## Pumilio homolog 1 (Pum1) in Mus musculus

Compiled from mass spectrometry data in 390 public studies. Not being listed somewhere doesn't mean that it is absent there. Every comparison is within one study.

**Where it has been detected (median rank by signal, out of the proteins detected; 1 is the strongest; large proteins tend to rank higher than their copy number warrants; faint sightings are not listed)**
- Hepa 1-6 cells: no. 640 of 7800 (1 study)
- forebrain excitatory neurons: no. 700 of 4700 (1 study)
- anterior presomitic mesoderm: no. 990 of 7500 (1 study)
- somites: no. 990 of 7500 (1 study)
- posterior presomitic mesoderm: no. 1000 of 7400 (1 study)
- blood progenitor cells: no. 1300 of 8300 (1 study)
- neocortex: no. 1000 of 5100 (1 study)
- CGR8 cells: no. 1200 of 6000 (1 study)
- ML-1 cells: no. 1300 of 7000 (1 study)
- embryo: no. 1200 of 5700 (1 study)
- head: no. 1300 of 5800 (1 study)
- blood myeloid cells: no. 1400 of 6000 (1 study)
- cortical neurons (Mus musculus with West Nile virus): no. 1300 of 4800 (1 study)
- pluripotent stem cells: no. 1600 of 7000 (1 study)
- tenocytes: no. 1500 of 6200 (1 study)
- retinal progenitor cells: no. 1300 of 4700 (1 study)
- preCFU-E bone marrow progenitors: no. 1300 of 4400 (1 study)
- γδT17 cells: no. 1600 of 6100 (1 study)
- gastruloids: no. 1500 of 5000 (1 study)
- spermatocytes: no. 1700 of 7000 (1 study)
- activated B cells: no. 1800 of 7800 (2 studies, 1400 to 2300)
- cortical neurons: no. 1500 of 5500 (7 studies, 990 to 2500)
- Pfa1 cells: no. 1400 of 4100 (1 study)
- embryonic stem cells: no. 1500 of 4900 (26 studies, middle half 1300 to 2000)
- thymus: no. 1900 of 7800 (3 studies, 1800 to 2500)
- mIMCD-3 cells: no. 1500 of 5100 (2 studies, 970 to 2100)
- blastocyst: no. 1400 of 4400 (3 studies, 1300 to 2500)
- round spermatids: no. 1800 of 7000 (1 study)
- MEF cells: no. 1600 of 5100 (1 study)
- preMegE bone marrow progenitors: no. 1500 of 4200 (1 study)
- neural progenitor cells: no. 1500 of 4600 (2 studies, 1500 to 1600)
- heart left ventricle: no. 1600 of 5100 (2 studies, 110 to 3100)
- cortico-hippocampal neurons: no. 1400 of 3800 (1 study)
- LM3 cells: no. 1800 of 5800 (1 study)
- glomeruli: no. 2400 of 9700 (1 study)
- Th2 cells: no. 2000 of 7200 (2 studies, 1900 to 2100)
- BMA3.1A7 cells: no. 1800 of 5500 (1 study)
- pre-B cells: no. 1400 of 3100 (1 study)
- podocytes: no. 2100 of 7400 (1 study)
- embryonic cerebral cortex: no. 2000 of 6200 (2 studies, 1900 to 2100)
- NIH-3T3 cells: no. 1900 of 5700 (5 studies, 1300 to 2900)
- spinal cord macrophages: no. 2300 of 8400 (1 study)
- reticulocytes: no. 1300 of 2700 (1 study)
- IMG microglial cells: no. 2300 of 7700 (2 studies, 2100 to 2400)
- neural stem cells: no. 1600 of 4000 (3 studies, 1400 to 2000)
- lung tumor: no. 1800 of 5000 (2 studies, 1000 to 2700)
- Ba/F3 cells: no. 1900 of 5300 (2 studies, 1900 to 2000)
- intestine: no. 2300 of 7600 (3 studies, 1300 to 4100)
- C2C12 cells: no. 2100 of 6100 (2 studies, 1700 to 2500)
- ovary: no. 2300 of 6900 (2 studies, 1400 to 3100)
- hippocampal CA pyramidal cell layer: no. 1700 of 3800 (1 study)
- primary neurons: no. 2700 of 9200 (1 study)
- dentate gyrus granule cell layer: no. 1700 of 3700 (1 study)
- immortalized bone marrow-derived macrophages: no. 2000 of 5100 (3 studies, 1600 to 2300)
- Th17 cells: no. 2200 of 6000 (1 study)
- embryonic fibroblasts: no. 2300 of 6400 (19 studies, middle half 2000 to 2600)
- hematopoietic progenitor cells: no. 2400 of 6600 (1 study)
- muscle satellite cells: no. 1500 of 2700 (1 study)
- striatum: no. 2500 of 7200 (4 studies, 2200 to 3700)
- cancer-associated fibroblasts: no. 2200 of 5500 (1 study)
- CD4+ T cells: no. 2500 of 7100 (7 studies, 1500 to 3500)
- bone marrow pro/pre-B cells: no. 1900 of 4200 (1 study)
- iKras PDAC cells: no. 2200 of 5100 (1 study)
- kidney medullary cells: no. 2000 of 4200 (1 study)
- activated CD4+ T cells: no. 2100 of 4600 (2 studies, 1500 to 2600)
- B16-F10 cells: no. 2600 of 7400 (1 study)
- microglia: no. 2500 of 6700 (6 studies, 2000 to 3400)
- NSC-34 cells: no. 2400 of 6300 (1 study)
- cerebral cortex: no. 2400 of 6300 (11 studies, middle half 2100 to 3000)
- B cells: no. 2500 of 6800 (2 studies, 2500 to 2600)
- J774A.1 cells: no. 2400 of 5900 (1 study)
- neuroblastoma tumor: no. 2800 of 8200 (2 studies, 2500 to 3100)
- hepatoma cells: no. 2900 of 8600 (1 study)
- splenic red pulp macrophages: no. 2500 of 6400 (1 study)
- cytotoxic T cells: no. 2500 of 6600 (5 studies, 1900 to 2700)
- spermatogonia: no. 2400 of 5900 (2 studies, 1800 to 3100)
- mast cells: no. 2600 of 6600 (1 study)
- embryo head: no. 2700 of 7400 (1 study)
- spleen: no. 2800 of 7800 (8 studies, middle half 2400 to 3300)
- fibroblasts: no. 2600 of 6400 (2 studies, 1900 to 3300)
- spinal cord stem cell cultures: no. 2900 of 7700 (1 study)
- Hoxb8 progenitor cells: no. 2300 of 4800 (1 study)
- hepatocytes: no. 2700 of 6600 (3 studies, 2500 to 3300)
- CD8+ T cells: no. 2700 of 6700 (12 studies, middle half 2100 to 3100)
- E0771 cells: no. 2600 of 6000 (1 study)
- primary myoblasts: no. 2400 of 5000 (2 studies, 2100 to 2700)
- dorsal root ganglion: no. 3000 of 7900 (3 studies, 2100 to 3200)
- immortalized macrophages: no. 2400 of 4900 (1 study)
- intestinal organoids: no. 2500 of 5300 (2 studies, 2000 to 2900)
- retina: no. 2600 of 5800 (7 studies, 1800 to 4300)
- kidney glomerulus: no. 3200 of 8800 (1 study)
- spleen B cells: no. 2600 of 5900 (2 studies, 1900 to 3400)
- muscle stem cells: no. 2600 of 5900 (2 studies, 2600 to 2700)
- hippocampal neurons: no. 3000 of 7300 (2 studies, 2500 to 3400)
- colon epithelial cells: no. 3000 of 7300 (2 studies, 2500 to 3500)
- midbrain: no. 2500 of 5100 (1 study)
- pancreatic cancer cells: no. 3000 of 7100 (1 study)
- colon: no. 3200 of 8200 (4 studies, 2000 to 5000)
- brain: no. 2700 of 6000 (22 studies, middle half 2300 to 3600)
- colon (Mus musculus with Citrobacter rodentium): no. 2400 of 4700 (1 study)
- bone marrow-derived macrophages: no. 2800 of 6300 (5 studies, 1100 to 4400)
- cultured hippocampal neurons: no. 2400 of 4400 (1 study)
- subcutaneous adipose tissue: no. 3300 of 8700 (1 study)
- MutuDC cells: no. 2900 of 6400 (1 study)
- hypothalamus: no. 2900 of 6300 (3 studies, 2800 to 3200)
- frontal cortex: no. 2600 of 5400 (2 studies, 2500 to 2800)
- reprogrammed hepatocytes: no. 2200 of 3800 (1 study)
- thalamus: no. 3400 of 8800 (1 study)
- pericytes: no. 2600 of 5000 (1 study)
- RAW264.7 cells: no. 2600 of 5300 (3 studies, 1900 to 3700)
- visceral adipose tissue: no. 3400 of 8700 (1 study)
- bone marrow inflammatory monocytes: no. 3000 of 6700 (1 study)
- T cells: no. 3100 of 6800 (2 studies, 1900 to 4300)
- stomach: no. 3300 of 7700 (2 studies, 2900 to 3700)
- cortical GFP-negative cells: no. 2600 of 4700 (1 study)
- naive CD4+ T cells: no. 2500 of 4500 (1 study)
- right ventricle: no. 2700 of 5100 (1 study)
- cortical thymic epithelial cells: no. 2000 of 2900 (1 study)
- lens: no. 2100 of 3200 (1 study)
- MH22a cells: no. 3000 of 6300 (1 study)
- T-cell blasts: no. 2500 of 4100 (1 study)
- N9 microglia: no. 3100 of 6300 (1 study)
- fetal liver HSPCs: no. 2200 of 3300 (1 study)
- AML cells: no. 2900 of 5600 (1 study)
- peritoneal exudate cells: no. 2700 of 4700 (1 study)
- hippocampus: no. 3000 of 5800 (17 studies, middle half 2400 to 3200)
- forebrain: no. 3400 of 7600 (1 study)
- cortical astrocytes: no. 3100 of 6500 (1 study)
- cultured microglia: no. 3300 of 7000 (1 study)
- AML12 cells: no. 2500 of 4100 (3 studies, 2200 to 2500)
- pancreatic epithelial cells: no. 2900 of 5400 (1 study)
- large intestine: no. 3400 of 7300 (1 study)
- kidney: no. 3300 of 6700 (10 studies, middle half 2900 to 3700)
- small cell lung cancer cells: no. 3000 of 5700 (1 study)
- heart: no. 3100 of 6200 (4 studies, 2700 to 3900)
- thoracic aorta: no. 3600 of 7900 (1 study)
- brown adipose tissue: no. 3300 of 6600 (2 studies, 3200 to 3400)
- lymph node T cells: no. 3400 of 7000 (1 study)
- liver: no. 3200 of 6000 (35 studies, middle half 2800 to 3500)
- skin fibroblasts: no. 3000 of 5400 (1 study)
- peritoneal macrophages: no. 3400 of 6800 (1 study)
- CLU177 cells: no. 2600 of 4100 (1 study)
- bone marrow monocytes: no. 2700 of 4200 (1 study)
- naive CD8+ T cells: no. 2700 of 4300 (1 study)
- left ventricle: no. 3100 of 5200 (2 studies, 2800 to 3300)
- pancreatic cancer organoids: no. 3000 of 5100 (1 study)
- Paneth cells: no. 2900 of 4600 (1 study)
- hippocampal graft (Homo sapiens with Mus musculus): no. 3700 of 7600 (1 study)
- cardiac outflow tract: no. 3400 of 6200 (1 study)
- MIN6 cells: no. 3900 of 8300 (1 study)
- lung: no. 3600 of 7000 (9 studies, middle half 3500 to 3900)
- calvarial osteoblasts: no. 3000 of 4800 (1 study)
- cerebellum: no. 3400 of 6300 (6 studies, 2400 to 4200)
- small intestine: no. 3400 of 6000 (2 studies, 2600 to 4200)
- gonadal adipose tissue: no. 3500 of 6400 (1 study)
- Paneth cells (Mus musculus with Salmonella enterica): no. 3000 of 4600 (1 study)
- bone marrow: no. 3900 of 7600 (2 studies, 3300 to 4400)
- pancreatic islets: no. 3800 of 7200 (4 studies, 3700 to 3800)
- glomerulus: no. 3800 of 7400 (2 studies, 3800 to 3900)
- ileum: no. 3500 of 6100 (1 study)
- right atrium: no. 3400 of 5500 (2 studies, 3300 to 3400)
- activated splenocytes: no. 3200 of 5000 (1 study)
- BV-2 cells: no. 3600 of 6200 (3 studies, 2200 to 3800)
- spinal cord neural stem cells: no. 3400 of 5400 (1 study)
- testis: no. 3900 of 7200 (5 studies, 3500 to 6200)
- left atrium: no. 3500 of 5500 (1 study)
- femur: no. 3700 of 6200 (1 study)
- lung adenocarcinoma cells: no. 3500 of 5500 (1 study)
- dentate gyrus: no. 3200 of 4700 (1 study)
- pancreas: no. 4100 of 7400 (2 studies, 3900 to 4300)
- proximal colon: no. 3700 of 5900 (1 study)
- epididymal white adipose tissue: no. 3800 of 6200 (3 studies, 2100 to 4300)
- distal colon: no. 3800 of 6000 (1 study)
- liver sinusoidal endothelial cells: no. 3900 of 6500 (1 study)
- diaphragm: no. 3900 of 6100 (1 study)
- astrocytes: no. 4300 of 6800 (2 studies, 4100 to 4500)
- subcutaneous white adipose tissue: no. 4400 of 7100 (2 studies, 3400 to 5400)
- forearm bone: no. 4200 of 6400 (1 study)
- sciatic nerve: no. 4500 of 7000 (3 studies, 2000 to 4700)
- brain endothelial cells: no. 4600 of 7200 (1 study)
- cortex: no. 4600 of 6700 (1 study)
- intestinal epithelial cells: no. 4900 of 7300 (1 study)
- lung fibroblasts: no. 4900 of 7100 (1 study)

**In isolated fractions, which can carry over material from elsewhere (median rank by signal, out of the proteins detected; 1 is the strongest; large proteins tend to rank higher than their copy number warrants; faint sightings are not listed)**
- iKras PDAC cells, RNA-bound proteins (OOPS interface): no. 210 of 2200 (1 study)
- pluripotent stem cells, chromatin: no. 950 of 5600 (1 study)
- embryonic stem cells, chromatin: no. 810 of 2900 (1 study)
- liver, extracellular matrix: no. 820 of 2800 (1 study)
- stem cells, chromatin: no. 1000 of 4300 (1 study)
- C2C12 cells, cytoplasm: no. 1400 of 6900 (1 study)
- embryonic stem cells, nucleus: no. 1600 of 6700 (1 study)
- retina, membranes: no. 1300 of 4200 (1 study)
- C2C12 cells, nucleus: no. 1500 of 5800 (1 study)
- bone marrow, cytoplasm: no. 1800 of 8000 (1 study)

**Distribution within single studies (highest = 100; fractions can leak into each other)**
- blastocyst 100, morula 43, 8-cell embryo 41, 4-cell embryo 18, down to MII oocytes 10
- microglia 100, cultured microglia 56, BV-2 cells 41
- small intestine 100, spleen 77, brain 76, large intestine 72, down to heart 50
- dorsal spinal cord 100, sciatic nerve 90, dorsal root ganglion 47, paw skin 21

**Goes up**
- mouse oocytes and preimplantation embryos | 8-cell embryo vs 4-cell embryo | 2.2x (n=3)
- primary B cells from mouse lymph nodes, activated in culture | LPS + IL-4 stimulation vs naive | 2.2x (n=3)
- primary B cells from mouse lymph nodes | activated vs naive | 2x (n=3)
- CD19+ B cells sorted from lymph nodes of adult C57BL/6 mice | LPS and IL-4 (24 h) vs naive | 1.8x (n=3)
- B cells purified from lymph nodes of adult C57BL/6 mice | anti-IgM + IL-4 (40 h) vs naive | 1.5x (n=3)
- blastocysts from C57BL/6J female x PWK/PhJ male mice, cultured in vitro from 8-cell embryos vs full-grown oocytes of C57BL/6J female mice | blastocyst vs full-grown oocyte | quantified only in Blastocyst (n=2)
- decellularized extracellular matrix of colon from mice | DSS colitis day 80 vs healthy | 1.6x (n=5)
- intestinal epithelial cells isolated from the colon of mice | wild-type Citrobacter rodentium infection vs uninfected | 1.3x (n=2)
- oocytes isolated from mouse ovaries | postnatal day 5 vs day 2 | 5x (n=6)
- sorted blood reticulocytes of mice | Ube2h conditional knockout vs wild type | 2.6x (n=3)
- sorted blood reticulocytes of mice | Ypel5 conditional knockout vs wild type | 2.1x (n=3)
- sorted blood reticulocytes of mice | Ube2h conditional knockout (Vav1-Cre) vs wild type | 3.3x (n=3)
- sorted blood reticulocytes of mice | Maea conditional knockout (Vav1-Cre) vs wild type | 4.5x (n=2)
- sorted male germ cells from mouse testis | early pachytene vs zygotene spermatocytes | 1.9x (n=3)

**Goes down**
- mouse Ba/F3 cells expressing FLT3-ITD with the insertion in the juxtamembrane domain | quizartinib (24 h) vs untreated | 1.7x (n=4)
- brain of C57BL/6J mice | 4 weeks vs 1 week of age | 1.6x (n=9)
- cultured mouse cells with mutant ZNG1 vs cultured mouse cells with wild-type ZNG1 | ZNG1 mutant vs wild type, both with Beng50 | 1.8x (n=4)
- neutrophils differentiated from mouse Hoxb8 cells for 4 days vs mouse Hoxb8 cell-derived progenitors, before differentiation | day 4 neutrophils vs day 0 progenitors, control cells | 1.6x (n=3)
- whole lenses of postnatal day 1 C57BL/6J mice vs whole lenses of embryonic day 15.5 C57BL/6J mice | postnatal day 1 vs embryonic day 15.5, wild type | 1.3x (n=3)
- oocytes isolated from mouse ovaries | postnatal day 15 vs day 10 | quantified only in P10 (n=6)
- primary hepatocytes isolated from liver of adult male C57BL/6NTac mice and 2D-cultured vs liver of adult male C57BL/6NTac mice | 24 h 2D culture of primary hepatocytes vs whole liver | 3.8x (n=8)
- phagosomes isolated from RAW264.7 mouse macrophages | IFN-γ activation vs resting | 3.9x (n=3)
- sorted male germ cells from mouse testis | zygotene vs leptotene spermatocytes | 1.7x (n=3)

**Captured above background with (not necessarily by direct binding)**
- RNA-bound peptides from brain cells of 12-week-old wild-type and R6/2 Huntington's disease model mice | UV cross-linked vs non-cross-linked, wild type | 110x (n=5)
- RNA-bound peptides from brain cells of 12-week-old wild-type and R6/2 Huntington's disease model mice | UV cross-linked vs non-cross-linked, R6/2 model | 270x (n=5)
- streptavidin pull-downs of biotinylated proteins from cultured mouse embryonic cortical neurons | Myc-BirA*-TRIM67 deltaRING pull-down vs Myc-BirA* alone | 3.4x (n=2)
- streptavidin pull-downs from L3-L5 dorsal root ganglia of adult mice fed biotin water | Advillin-Cre TurboID vs Cre-negative control, both given biotin water | quantified only in TurboID neurons (n=8)
- streptavidin pull-downs of BirA*-fusion proximity labeling in mouse embryonic fibroblasts (MEFs) | BirA*-Roquin-1 pull-down vs BirA* alone | 16x (n=4)
- anti-FLAG pull-downs from Eif4a2-knockout mouse embryonic stem cells | FLAG-Eif4a2 isoform 1 pull-down vs empty FLAG vector | 41x (n=3)
- anti-FLAG pull-downs from Eif4a2-knockout mouse embryonic stem cells | FLAG-Eif4a2 PTC pull-down vs empty FLAG vector | 3.3x (n=3)
- EU-RNA click-chemistry pull-downs from mouse embryonic stem cells | EU-labelled vs no-EU control, 0 h of NANOG degradation | quantified only in EU 0 h (n=3)
- streptavidin pull-downs from mouse MuTuDC dendritic cells expressing TurboID-IRAP | biotin added vs no biotin, after yeast cell uptake | quantified only in with biotin (n=4)
- co-immunoprecipitations from mouse N2A cells expressing HA-tagged human SFPQ variants or empty vector | wild-type SFPQ pull-down vs empty vector | 3.2x (n=4)
- co-immunoprecipitations from mouse N2A cells expressing HA-tagged human SFPQ variants or empty vector | altSFPQ pull-down vs empty vector | 3.5x (n=4)
- co-immunoprecipitations from mouse N2A cells expressing HA-tagged human SFPQ variants or empty vector | NLS-truncated SFPQ pull-down vs empty vector | 3x (n=4)
- co-immunoprecipitations from mouse N2A cells expressing HA-tagged human SFPQ variants or empty vector | wild-type SFPQ pull-down vs empty vector, both under oxidative stress | 2.5x (n=4); this study has 2 more such comparisons
- streptavidin pull-downs of biotinylated proteins from mouse RAW264.7 macrophage cells expressing TurboID | TurboID-TTP pull-down vs TurboID alone, both after LPS for 4 h | 2.1x (n=3)
- anti-KLF5 and control IgG immunoprecipitations from mouse trophoblast stem cells | KLF5 antibody pull-down vs IgG control | quantified only in TSC KLF5 (n=3)

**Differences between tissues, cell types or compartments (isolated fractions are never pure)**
- Mus musculus | brain capillary fraction vs whole brain lysate | 2.4x lower (n=4)
- Mus musculus | dorsal spinal cord vs dorsal root ganglia | 2x higher (n=6)
- mouse neural stem cells | nucleus vs whole cell input | 1.6x lower (n=4)
- mouse neural stem cells | nucleus vs cytosol | 2x lower (n=4)
- heart tissue of mice | right atrium vs right ventricle | 1.5x lower (n=3)
- Mus musculus | thymus vs spleen | 1.9x higher (n=3)

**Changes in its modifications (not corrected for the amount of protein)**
- S124 phosphorylation (Q80U78): ULK1/ULK2 double knockout mouse embryonic fibroblasts | HBSS starvation (1 h) vs fed DMEM, in ULK1-re-expressing cells | 1.7x higher (n=5)
- S209 phosphorylation (Q80U78): 3T3-L1 adipocytes differentiated in culture from fibroblasts | insulin stimulation vs no insulin, both untreated | 6.5x higher (n=4)
- S209 phosphorylation (Q80U78): mouse 3T3-L1 adipocytes differentiated in culture | insulin (100 nM, 10 min) vs no insulin, in control cells | 11x higher (n=6)
- S209 phosphorylation (Q80U78): mouse 3T3-L1 adipocytes differentiated in culture | insulin (100 nM, 10 min) vs no insulin, in dexamethasone-treated cells | 6x higher (n=4)
- S209 phosphorylation (Q80U78): mouse 3T3-L1 adipocytes differentiated in culture | insulin (100 nM, 10 min) vs no insulin, in TNF-treated cells | 4.7x higher (n=4)
- S209 phosphorylation (Q80U78): mouse 3T3-L1 adipocytes differentiated in culture | insulin (100 nM, 10 min) vs no insulin, in MPQ-treated cells | 6.6x higher (n=4)
- S209 phosphorylation (Q80U78): mouse 3T3-L1 adipocytes differentiated in culture | antimycin A vs untreated, both insulin-stimulated | 1.8x lower (n=4)
- S209 phosphorylation (Q80U78): ULK1/ULK2 double knockout mouse embryonic fibroblasts | HBSS starvation (1 h) vs fed DMEM, in ULK1-re-expressing cells | 2.3x lower (n=5)
- S209 phosphorylation (Q80U78): mouse NMuMG mammary epithelial cells stably expressing the indicated construct | Fgfr2 lacking exon 18 overexpression vs GFP | 1.7x higher (n=4)
- S209 phosphorylation (Q80U78): mouse NMuMG mammary epithelial cells stably expressing the indicated construct | Fgfr2 lacking exon 18 vs full-length Fgfr2 | 1.5x higher (n=4)
- S709 phosphorylation (Q14671): Erk1-knockout, Erk2-null mouse embryonic stem cells expressing analogue-sensitive Erk2 Q103A and inducible cRAF-ErT2 | 4OHT induction of cRAF-ErT2 (2 h) vs non-induced, both with DMSO | 1.5x higher (n=3)
- S709 phosphorylation (UID25242): mouse IB10 embryonic stem cells | 1 Gy X-rays vs unirradiated, 5 min after irradiation | 1.6x lower (n=6)
- S709 phosphorylation (UID25242): mouse IB10 embryonic stem cells | 0.1 Gy X-rays vs unirradiated, 0.5 h after irradiation | 2.6x lower (n=6)
- S710 phosphorylation (Q80U78): mouse 3T3-L1 adipocytes differentiated in culture | chronic insulin vs untreated, both insulin-stimulated | 3.4x lower (n=4)
- S710 phosphorylation (Q80U78): mouse embryonic stem cells (E14TG2a) differentiated towards epiblast-like cells | 72 h of epiblast-like cell induction vs untreated | 3.4x lower (n=4)
- S710 phosphorylation (Q80U78): mouse Hepa 1-6 hepatoma cells | 11,12-EET vs DMSO vehicle, 5 min | 2.4x lower (n=4)
- S710 phosphorylation (Q80U78): quiescent primary lung fibroblasts from mice, grown to confluence in culture | 450 mOsm/l medium vs 350 mOsm/l control, both at 37 °C | 1.4x higher (n=2)
- S710 phosphorylation (Q80U78): mouse NIH3T3 cell clones stably expressing human Erk1 | day 3 vs day 1 after plating, Erk1 R84H | 2.9x lower (n=3)
- S710 phosphorylation (Q80U78): mouse NIH3T3 cell clones stably expressing human Erk1 | BVD-523 vs no inhibitor, Erk1 R84S, day 3 | 2.2x lower (n=3)
- S807 phosphorylation (Q80U78): mouse embryonic stem cells grown in SILAC medium | etoposide (0.5 µM, 4 h) vs untreated | 6x lower (n=2)
- S807 phosphorylation (Q80U78): cultured hippocampal neurons from mouse embryos (DIV21) | high KCl (56 mM, 5 min) vs low KCl (5.6 mM, 5 min) | 2x lower (n=4)
- T112 phosphorylation (Q80U78): cultured hippocampal neurons from mouse embryos (DIV21) | high KCl (56 mM, 5 min) vs low KCl (5.6 mM, 5 min) | 2.5x lower (n=4)
- T112 phosphorylation (Q80U78): quiescent primary lung fibroblasts from mice, grown to confluence in culture | 32 °C vs 37 °C, both in 350 mOsm/l medium | 1.3x lower (n=2)
- Y1170 phosphotyrosine (Q80U78): mouse NMuMG mammary epithelial cells stably expressing the indicated construct | Fgfr2 lacking exon 18 vs full-length Fgfr2 | 1.7x lower (n=3)